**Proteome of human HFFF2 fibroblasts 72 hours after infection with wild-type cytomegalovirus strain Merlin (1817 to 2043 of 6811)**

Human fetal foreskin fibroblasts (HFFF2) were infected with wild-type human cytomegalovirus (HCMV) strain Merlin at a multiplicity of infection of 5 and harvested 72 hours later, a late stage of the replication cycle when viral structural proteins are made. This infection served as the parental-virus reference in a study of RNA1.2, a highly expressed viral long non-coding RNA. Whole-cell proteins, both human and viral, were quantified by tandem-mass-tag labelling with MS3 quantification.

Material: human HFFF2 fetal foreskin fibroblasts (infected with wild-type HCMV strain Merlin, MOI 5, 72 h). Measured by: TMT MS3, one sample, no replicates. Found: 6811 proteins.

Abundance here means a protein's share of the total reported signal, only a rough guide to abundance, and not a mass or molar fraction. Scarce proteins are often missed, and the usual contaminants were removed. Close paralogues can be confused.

rank,gene,name,matched species,amount (ppm)
1817,METAP1,Methionine aminopeptidase 1,Homo sapiens,140
1818,SORD,Sorbitol dehydrogenase,Homo sapiens,140
1819,PARVA,Alpha-parvin,Homo sapiens,140
1820,PATL1,Protein PAT1 homolog 1,Homo sapiens,140
1821,TWF2,Twinfilin-2,Homo sapiens,140
1822,TBCE,Tubulin-specific chaperone E,Homo sapiens,140
1823,EHHADH,Peroxisomal bifunctional enzyme,Homo sapiens,140
1824,COX6C,Cytochrome c oxidase subunit 6C,Homo sapiens,140
1825,COPS5,COP9 signalosome complex subunit 5,Homo sapiens,140
1826,SNRNP40,U5 small nuclear ribonucleoprotein 40 kDa protein,Homo sapiens,140
1827,BLVRA,Biliverdin reductase A,Homo sapiens,140
1828,RRAGC,Ras-related GTP-binding protein C,Homo sapiens,140
1829,UBXN1,UBX domain-containing protein 1,Homo sapiens,140
1830,RPL35,Large ribosomal subunit protein uL29,Homo sapiens,140
1831,RPS6KA1,Ribosomal protein S6 kinase alpha-1,Homo sapiens,140
1832,CTH,Cystathionine gamma-lyase,Homo sapiens,140
1833,UAP1,UDP-N-acetylhexosamine pyrophosphorylase,Homo sapiens,140
1834,SFRP1,Secreted frizzled-related protein 1,Homo sapiens,140
1835,CIRBP,Cold-inducible RNA-binding protein,Homo sapiens,140
1836,SH3GLB1,Endophilin-B1,Homo sapiens,140
1837,L1CAM,Neural cell adhesion molecule L1,Homo sapiens,140
1838,PEAK1,Inactive tyrosine-protein kinase PEAK1,Homo sapiens,140
1839,RAB3D,Ras-related protein Rab-3D,Homo sapiens,140
1840,RFC5,Replication factor C subunit 5,Homo sapiens,140
1841,WTAP,Pre-mRNA-splicing regulator WTAP,Homo sapiens,140
1842,EXOC7,Exocyst complex component 7,Homo sapiens,140
1843,NAV1,Neuron navigator 1,Homo sapiens,140
1844,COG7,Conserved oligomeric Golgi complex subunit 7,Homo sapiens,140
1845,ALDH1A1,Aldehyde dehydrogenase 1A1,Homo sapiens,140
1846,HMGCS1,"Hydroxymethylglutaryl-CoA synthase, cytoplasmic",Homo sapiens,140
1847,FHL2,Four and a half LIM domains protein 2,Homo sapiens,140
1848,TUBG1,Tubulin gamma-1 chain,Homo sapiens,140
1849,PYCR2,Pyrroline-5-carboxylate reductase 2,Homo sapiens,140
1850,FAT1,Protocadherin Fat 1,Homo sapiens,140
1851,DIAPH2,Protein diaphanous homolog 2,Homo sapiens,140
1852,MAT2B,Methionine adenosyltransferase 2 subunit beta,Homo sapiens,140
1853,TNS1,Tensin-1,Homo sapiens,140
1854,TARDBP,TAR DNA-binding protein 43,Homo sapiens,140
1855,BOP1,Ribosome biogenesis protein BOP1,Homo sapiens,140
1856,CD109,CD109 antigen,Homo sapiens,140
1857,COG1,Conserved oligomeric Golgi complex subunit 1,Homo sapiens,140
1858,PLRG1,Pleiotropic regulator 1,Homo sapiens,140
1859,AGO2,Protein argonaute-2,Homo sapiens,140
1860,PPAT,Amidophosphoribosyltransferase,Homo sapiens,140
1861,DOCK6,Dedicator of cytokinesis protein 6,Homo sapiens,140
1862,RAPH1,Ras-associated and pleckstrin homology domains-containing protein 1,Homo sapiens,140
1863,TMED2,Transmembrane emp24 domain-containing protein 2,Homo sapiens,140
1864,UGGT2,UDP-glucose:glycoprotein glucosyltransferase 2,Homo sapiens,140
1865,PFDN6,Prefoldin subunit 6,Homo sapiens,140
1866,ITSN1,Intersectin-1,Homo sapiens,140
1867,PI4KA,Phosphatidylinositol 4-kinase alpha,Homo sapiens,140
1868,SAAL1,Protein SAAL1,Homo sapiens,140
1869,ZNF598,E3 ubiquitin-protein ligase ZNF598,Homo sapiens,140
1870,CSNK2A1,Casein kinase II subunit alpha,Homo sapiens,140
1871,PPP1CC,Serine/threonine-protein phosphatase PP1-gamma catalytic subunit,Homo sapiens,140
1872,VPS16,Vacuolar protein sorting-associated protein 16 homolog,Homo sapiens,140
1873,ERO1B,ERO1-like protein beta,Homo sapiens,140
1874,MRPL39,Large ribosomal subunit protein mL39,Homo sapiens,140
1875,SLC4A1AP,Kanadaptin,Homo sapiens,140
1876,MX2,Interferon-induced GTP-binding protein Mx2,Homo sapiens,140
1877,TRIP6,Thyroid receptor-interacting protein 6,Homo sapiens,140
1878,MAIP1,"m-AAA protease-interacting protein 1, mitochondrial",Homo sapiens,140
1879,DDX50,ATP-dependent RNA helicase DDX50,Homo sapiens,140
1880,RPL22,Large ribosomal subunit protein eL22,Homo sapiens,140
1881,TXNDC17,Thioredoxin domain-containing protein 17,Homo sapiens,140
1882,NUDT21,Cleavage and polyadenylation specificity factor subunit 5,Homo sapiens,140
1883,SAP18,Histone deacetylase complex subunit SAP18,Homo sapiens,140
1884,SPATS2L,SPATS2-like protein,Homo sapiens,140
1885,SRSF10,Serine/arginine-rich splicing factor 10,Homo sapiens,140
1886,PRKAR1A,cAMP-dependent protein kinase type I-alpha regulatory subunit,Homo sapiens,140
1887,DIP2B,Disco-interacting protein 2 homolog B,Homo sapiens,140
1888,PPFIBP1,Liprin-beta-1,Homo sapiens,140
1889,CPT1A,"Carnitine O-palmitoyltransferase 1, liver isoform",Homo sapiens,140
1890,GYG1,Glycogenin-1,Homo sapiens,140
1891,UQCRB,Cytochrome b-c1 complex subunit 7,Homo sapiens,140
1892,EIF2B4,Translation initiation factor eIF2B subunit delta,Homo sapiens,140
1893,CDH2,Cadherin-2,Homo sapiens,140
1894,CVC2,Capsid vertex component 2,Human cytomegalovirus,140
1895,SLC25A11,Mitochondrial 2-oxoglutarate/malate carrier protein,Homo sapiens,140
1896,RBMS1,"RNA-binding motif, single-stranded-interacting protein 1",Homo sapiens,140
1897,WAPL,Wings apart-like protein homolog,Homo sapiens,140
1898,TMX1,Thioredoxin-related transmembrane protein 1,Homo sapiens,140
1899,FBN1,Fibrillin-1,Homo sapiens,140
1900,PDCL3,Phosducin-like protein 3,Homo sapiens,140
1901,SEC24B,Protein transport protein Sec24B,Homo sapiens,140
1902,POGLUT3,Protein O-glucosyltransferase 3,Homo sapiens,140
1903,TMED4,Transmembrane emp24 domain-containing protein 4,Homo sapiens,140
1904,TUBGCP2,Gamma-tubulin complex component 2,Homo sapiens,140
1905,CHMP2B,Charged multivesicular body protein 2b,Homo sapiens,140
1906,DNTTIP2,Deoxynucleotidyltransferase terminal-interacting protein 2,Homo sapiens,140
1907,ATP2C1,Calcium-transporting ATPase type 2C member 1,Homo sapiens,140
1908,UBR5,E3 ubiquitin-protein ligase UBR5,Homo sapiens,140
1909,KRR1,KRR1 small subunit processome component homolog,Homo sapiens,140
1910,ZFR,Zinc finger RNA-binding protein,Homo sapiens,140
1911,TBL2,Transducin beta-like protein 2,Homo sapiens,140
1912,TRRAP,Transformation/transcription domain-associated protein,Homo sapiens,140
1913,YME1L1,ATP-dependent zinc metalloprotease YME1L1,Homo sapiens,140
1914,RASA1,Ras GTPase-activating protein 1,Homo sapiens,140
1915,PRPF31,U4/U6 small nuclear ribonucleoprotein Prp31,Homo sapiens,140
1916,PSPH,Phosphoserine phosphatase,Homo sapiens,140
1917,NDUFB10,NADH dehydrogenase [ubiquinone] 1 beta subcomplex subunit 10,Homo sapiens,140
1918,TOMM34,Mitochondrial import receptor subunit TOM34,Homo sapiens,140
1919,TMEM263,Transmembrane protein 263,Homo sapiens,140
1920,VPS50,Syndetin,Homo sapiens,140
1921,CCPG1,Cell cycle progression protein 1,Homo sapiens,140
1922,GET3,ATPase GET3,Homo sapiens,140
1923,BPNT2,"Golgi-resident adenosine 3',5'-bisphosphate 3'-phosphatase",Homo sapiens,140
1924,DHX16,Pre-mRNA-splicing factor ATP-dependent RNA helicase DHX16,Homo sapiens,140
1925,DLG5,Disks large homolog 5,Homo sapiens,140
1926,PABPN1,Polyadenylate-binding protein 2,Homo sapiens,130
1927,ZC3H15,Zinc finger CCCH domain-containing protein 15,Homo sapiens,130
1928,MMP14,Matrix metalloproteinase-14,Homo sapiens,130
1929,SEPTIN5,Septin-5,Homo sapiens,130
1930,ZFYVE16,Zinc finger FYVE domain-containing protein 16,Homo sapiens,130
1931,SMU1,WD40 repeat-containing protein SMU1,Homo sapiens,130
1932,ANO10,Anoctamin-10,Homo sapiens,130
1933,CCDC124,Coiled-coil domain-containing protein 124,Homo sapiens,130
1934,TM9SF4,Transmembrane 9 superfamily member 4,Homo sapiens,130
1935,ATAD1,Outer mitochondrial transmembrane helix translocase,Homo sapiens,130
1936,USP4,Ubiquitin carboxyl-terminal hydrolase 4,Homo sapiens,130
1937,NCEH1,Neutral cholesterol ester hydrolase 1,Homo sapiens,130
1938,LIG1,DNA ligase 1,Homo sapiens,130
1939,ZC2HC1A,Zinc finger C2HC domain-containing protein 1A,Homo sapiens,130
1940,GNL2,Nucleolar GTP-binding protein 2,Homo sapiens,130
1941,TCIRG1,V-type proton ATPase 116 kDa subunit a 3,Homo sapiens,130
1942,EWSR1,RNA-binding protein EWS,Homo sapiens,130
1943,APLP2,Amyloid beta precursor like protein 2,Homo sapiens,130
1944,EFHD2,EF-hand domain-containing protein D2,Homo sapiens,130
1945,POLDIP3,Polymerase delta-interacting protein 3,Homo sapiens,130
1946,NFKB2,Nuclear factor NF-kappa-B p100 subunit,Homo sapiens,130
1947,WNT5A,Protein Wnt-5a,Homo sapiens,130
1948,RBM12B,RNA-binding protein 12B,Homo sapiens,130
1949,PCF11,Pre-mRNA cleavage complex 2 protein Pcf11,Homo sapiens,130
1950,WDR48,WD repeat-containing protein 48,Homo sapiens,130
1951,TCEAL3,Transcription elongation factor A protein-like 3,Homo sapiens,130
1952,RBPJ,Recombining binding protein suppressor of hairless,Homo sapiens,130
1953,CRIP1,Cysteine-rich protein 1,Homo sapiens,130
1954,CBR3,Carbonyl reductase [NADPH] 3,Homo sapiens,130
1955,GRIPAP1,GRIP1-associated protein 1,Homo sapiens,130
1956,KIF3B,Kinesin-like protein KIF3B,Homo sapiens,130
1957,ATG9A,Autophagy-related protein 9A,Homo sapiens,130
1958,ARMC8,Armadillo repeat-containing protein 8,Homo sapiens,130
1959,PRDX4,Peroxiredoxin-4,Homo sapiens,130
1960,KIF14,Kinesin-like protein KIF14,Homo sapiens,130
1961,HECTD3,E3 ubiquitin-protein ligase HECTD3,Homo sapiens,130
1962,CPSF6,Cleavage and polyadenylation specificity factor subunit 6,Homo sapiens,130
1963,GMPPA,Mannose-1-phosphate guanylyltransferase regulatory subunit alpha,Homo sapiens,130
1964,MED16,Mediator of RNA polymerase II transcription subunit 16,Homo sapiens,130
1965,EMC8,ER membrane protein complex subunit 8,Homo sapiens,130
1966,TECR,Very-long-chain enoyl-CoA reductase,Homo sapiens,130
1967,NUP54,Nucleoporin p54,Homo sapiens,130
1968,TTF2,Transcription termination factor 2,Homo sapiens,130
1969,CCDC186,Coiled-coil domain-containing protein 186,Homo sapiens,130
1970,GOLIM4,Golgi integral membrane protein 4,Homo sapiens,130
1971,RAB1B,Ras-related protein Rab-1B,Homo sapiens,130
1972,JPT1,Jupiter microtubule associated homolog 1,Homo sapiens,130
1973,ARHGAP17,Rho GTPase-activating protein 17,Homo sapiens,130
1974,TSC2,Tuberin,Homo sapiens,130
1975,NT5C2,Cytosolic purine 5'-nucleotidase,Homo sapiens,130
1976,NACA,Nascent polypeptide-associated complex subunit alpha,Homo sapiens,130
1977,RAE1,mRNA export factor RAE1,Homo sapiens,130
1978,YARS2,"Tyrosine--tRNA ligase, mitochondrial",Homo sapiens,130
1979,PPWD1,Peptidylprolyl isomerase domain and WD repeat-containing protein 1,Homo sapiens,130
1980,ALDH1B1,"Aldehyde dehydrogenase X, mitochondrial",Homo sapiens,130
1981,MBOAT7,Membrane-bound acylglycerophosphatidylinositol O-acyltransferase MBOAT7,Homo sapiens,130
1982,GNL1,Guanine nucleotide-binding protein-like 1,Homo sapiens,130
1983,SEC22B,Vesicle-trafficking protein SEC22b,Homo sapiens,130
1984,DHX36,ATP-dependent DNA/RNA helicase DHX36,Homo sapiens,130
1985,LRRFIP2,Leucine-rich repeat flightless-interacting protein 2,Homo sapiens,130
1986,CTR9,RNA polymerase-associated protein CTR9 homolog,Homo sapiens,130
1987,PPIP5K2,Inositol hexakisphosphate and diphosphoinositol-pentakisphosphate kinase 2,Homo sapiens,130
1988,MPHOSPH10,U3 small nucleolar ribonucleoprotein protein MPP10,Homo sapiens,130
1989,ISCU,Iron-sulfur cluster assembly enzyme ISCU,Homo sapiens,130
1990,SLC25A20,Mitochondrial carnitine/acylcarnitine carrier protein,Homo sapiens,130
1991,EXOC8,Exocyst complex component 8,Homo sapiens,130
1992,PEX14,Peroxisomal membrane protein PEX14,Homo sapiens,130
1993,POFUT2,GDP-fucose protein O-fucosyltransferase 2,Homo sapiens,130
1994,THUMPD1,THUMP domain-containing protein 1,Homo sapiens,130
1995,CARM1,Histone-arginine methyltransferase CARM1,Homo sapiens,130
1996,ITPR2,"Inositol 1,4,5-trisphosphate-gated calcium channel ITPR2",Homo sapiens,130
1997,UTP14A,U3 small nucleolar RNA-associated protein 14 homolog A,Homo sapiens,130
1998,KPNA3,Importin subunit alpha-4,Homo sapiens,130
1999,SNRPA1,U2 small nuclear ribonucleoprotein A',Homo sapiens,130
2000,CLASP2,CLIP-associating protein 2,Homo sapiens,130
2001,GAPVD1,GTPase-activating protein and VPS9 domain-containing protein 1,Homo sapiens,130
2002,CDC27,Cell division cycle protein 27 homolog,Homo sapiens,130
2003,TRM2,Tripartite terminase subunit 2,Human cytomegalovirus,130
2004,EDC3,Enhancer of mRNA-decapping protein 3,Homo sapiens,130
2005,SPCS3,Signal peptidase complex subunit 3,Homo sapiens,130
2006,CALCOCO1,Calcium-binding and coiled-coil domain-containing protein 1,Homo sapiens,130
2007,FUBP3,Far upstream element-binding protein 3,Homo sapiens,130
2008,GSK3A,Glycogen synthase kinase-3 alpha,Homo sapiens,130
2009,UBE2K,Ubiquitin-conjugating enzyme E2 K,Homo sapiens,130
2010,PPIH,Peptidyl-prolyl cis-trans isomerase H,Homo sapiens,130
2011,ACBD3,Golgi resident protein GCP60,Homo sapiens,130
2012,ATP5PO,"ATP synthase peripheral stalk subunit OSCP, mitochondrial",Homo sapiens,130
2013,UBE3A,Ubiquitin-protein ligase E3A,Homo sapiens,130
2014,RBM27,RNA-binding protein 27,Homo sapiens,130
2015,SHTN1,Shootin-1,Homo sapiens,130
2016,CHAMP1,Chromosome alignment-maintaining phosphoprotein 1,Homo sapiens,130
2017,ADSS2,Adenylosuccinate synthetase isozyme 2,Homo sapiens,130
2018,LMOD1,Leiomodin-1,Homo sapiens,130
2019,GMPPB,Mannose-1-phosphate guanylyltransferase catalytic subunit beta,Homo sapiens,130
2020,CARMIL1,F-actin-uncapping protein LRRC16A,Homo sapiens,130
2021,TRIP10,Cdc42-interacting protein 4,Homo sapiens,130
2022,RBM17,Splicing factor 45,Homo sapiens,130
2023,ALDOC,Fructose-bisphosphate aldolase C,Homo sapiens,130
2024,MICAL1,[F-actin]-monooxygenase MICAL1,Homo sapiens,130
2025,P3H4,Endoplasmic reticulum protein SC65,Homo sapiens,130
2026,TELO2,Telomere length regulation protein TEL2 homolog,Homo sapiens,130
2027,ENSA,Alpha-endosulfine,Homo sapiens,130
2028,ARFGAP1,ADP-ribosylation factor GTPase-activating protein 1,Homo sapiens,130
2029,PAFAH1B2,Platelet-activating factor acetylhydrolase IB subunit alpha2,Homo sapiens,130
2030,BAG6,Large proline-rich protein BAG6,Homo sapiens,130
2031,YTHDC1,YTH domain-containing protein 1,Homo sapiens,130
2032,RANBP3,Ran-binding protein 3,Homo sapiens,130
2033,RASA2,Ras GTPase-activating protein 2,Homo sapiens,130
2034,BUB3,Mitotic checkpoint protein BUB3,Homo sapiens,130
2035,ZC3H7B,Zinc finger CCCH domain-containing protein 7B,Homo sapiens,130
2036,TEX10,Testis-expressed protein 10,Homo sapiens,130
2037,HNRNPLL,Heterogeneous nuclear ribonucleoprotein L-like,Homo sapiens,130
2038,BSG,Basigin,Homo sapiens,130
2039,WDR43,WD repeat-containing protein 43,Homo sapiens,130
2040,PTCD3,Small ribosomal subunit protein mS39,Homo sapiens,130
2041,AASDHPPT,L-aminoadipate-semialdehyde dehydrogenase-phosphopantetheinyl transferase,Homo sapiens,130
2042,CRELD2,Protein disulfide isomerase CRELD2,Homo sapiens,130
2043,ELOB,Elongin-B,Homo sapiens,130